**Mus musculus Selenow Selenoprotein W**

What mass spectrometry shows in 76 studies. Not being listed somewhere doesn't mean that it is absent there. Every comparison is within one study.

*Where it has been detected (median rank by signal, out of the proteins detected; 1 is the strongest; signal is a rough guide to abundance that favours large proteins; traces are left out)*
• sperm	no. 620 of 3800 (2 studies, 300 to 930)
• oocytes and preimplantation embryos	no. 760 of 2600 (1 study)
• skeletal muscle	no. 1400 of 2700 (3 studies, 850 to 1600)
• late 1-cell embryo	no. 2000 of 5200 (2 studies, 1600 to 2500)
• late 2-cell embryo	no. 2000 of 5200 (2 studies, 1700 to 2300)
• MII oocytes	no. 2100 of 5200 (2 studies, 1800 to 2400)
• lens	no. 1700 of 3100 (2 studies)
• gastrocnemius muscle	no. 1900 of 3800 (4 studies, 1100 to 2300)
• soleus muscle	no. 2300 of 4800 (1 study)
• tibialis anterior muscle	no. 1800 of 2800 (1 study)
• morula	no. 2400 of 4300 (2 studies, 2200 to 2500)
• CD4+ T cells	no. 3200 of 7100 (3 studies, 3100 to 4800)
• muscle	no. 2400 of 3500 (1 study)
• cerebral cortex	no. 3400 of 6800 (5 studies, 2500 to 4300)
• hippocampus	no. 2800 of 4500 (7 studies, 1100 to 3500)
• cerebellum	no. 3500 of 6900 (3 studies, 2500 to 4000)
• spleen	no. 3900 of 8200 (2 studies, 3600 to 4300)
• striatum	no. 4000 of 8300 (2 studies, 3000 to 5000)
• liver	no. 3700 of 7000 (8 studies, middle half 3200 to 4200)
• prefrontal cortex	no. 3600 of 6300 (2 studies, 3400 to 3800)
• brain	no. 3700 of 6200 (8 studies, middle half 3000 to 4500)
• B cells	no. 3900 of 6800 (2 studies, 3100 to 4700)
• cardiomyocytes	no. 3600 of 5500 (1 study)
• embryo head	no. 4200 of 7400 (1 study)
• thoracic aorta	no. 4800 of 7900 (1 study)
• cortical astrocytes	no. 4400 of 6500 (1 study)
• pancreas	no. 4800 of 7400 (2 studies, 4600 to 5100)
• kidney	no. 5800 of 11000 (1 study)
• lung	no. 4900 of 7400 (2 studies, 3600 to 6200)
• subcutaneous adipose tissue	no. 5700 of 8700 (1 study)
• visceral adipose tissue	no. 5800 of 8700 (1 study)
• testis	no. 6100 of 9500 (2 studies, 4800 to 7300)
• thalamus	no. 6100 of 8800 (1 study)

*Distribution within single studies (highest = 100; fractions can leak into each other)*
• 4-cell embryo 100, MII oocytes 87, 8-cell embryo 87, late 2-cell embryo 84, down to blastocyst 44
• brain 100, liver 49, kidney 26

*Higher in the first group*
• anti-CD40 (40 h) vs naive, in B cells purified from lymph nodes of adult C57BL/6 mice: 3.6-fold (n=3)
• anti-CD40 + IL-4 (40 h) vs naive, in B cells purified from lymph nodes of adult C57BL/6 mice: 1.8-fold (n=3)
• Compound 27 Elovl1 inhibitor (7 days) vs vehicle, in membrane fraction of bone marrow cells from INR leukemic mice co-cultured with bone marrow endothelial cells: 1.6-fold (n=3)
• high-fat diet vs normal chow diet, in interscapular brown adipose tissue of mice: 1.9-fold (n=4)
• postnatal day 1 vs embryonic day 15.5, wild type, in whole lenses of postnatal day 1 C57BL/6J mice vs whole lenses of embryonic day 15.5 C57BL/6J mice: 1.5-fold (n=3)
• NPLC0393 vs no NPLC0393, both with CCl4, in liver of male C57BL/6 mice: 1.5-fold (n=3)
• IgE and IL-4 vs untreated, in cultured primary mouse mast cells: 2.1-fold (n=4)
• IgE and IL-33 vs untreated, in cultured primary mouse mast cells: 2.1-fold (n=4)
• IgE, IL-4 and IL-33 vs untreated, in cultured primary mouse mast cells: 1.7-fold (n=4)
• imiquimod with vehicle gel vs vehicle gel only, in back skin of adult mice: 2.6-fold (n=6)
• PolgA mtDNA mutator vs wild type, both sedentary, in striatum of 30-week-old male mice: 1.4-fold (n=4)

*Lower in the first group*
• LPS + IL-4 stimulation vs naive, in primary B cells from mouse lymph nodes, activated in culture: 2.4-fold (n=3)
• activated vs naive, in primary B cells from mouse lymph nodes: quantified only in Naive (n=3)
• anti-IgM + IL-4 (40 h) vs naive, in B cells purified from lymph nodes of adult C57BL/6 mice: 1.5-fold (n=3)
• CD3/CD28 activation for 48 h vs non-stimulated, empty vector, in primary CD4+ T cells from mice transduced with an empty vector: 2.4-fold (n=4)
• CD3/CD28 stimulation for 48 h vs not stimulated, Foxk1 knockout, in CD8+ T cells from wild-type mice: 4.3-fold (n=4)
• CYLD-deficient vs wild-type, day 4 of reprogramming, in mouse embryonic fibroblasts and early iPSC colonies during reprogramming with Yamanaka factors: 2.8-fold (n=3)
• medium from Atg7 knockout adipocytes vs medium from wild type adipocytes, both on high-fat diet, in medium conditioned for 24 h by gonadal white adipose tissue adipocytes from high-fat-diet-fed mice: 1.9-fold (n=4)
• CMTR1 conditional knockout (Emx1-Cre) vs wild type, in hippocampus of 10-week-old male mice: 2.4-fold (n=4)

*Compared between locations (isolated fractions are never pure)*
• kidney vs brain, in Mus musculus: 3.9-fold lower (n=2)
• liver vs brain, in Mus musculus: 2.1-fold lower (n=2)
• pDC vs cDC2, in Mus musculus: 3.4-fold higher (n=4)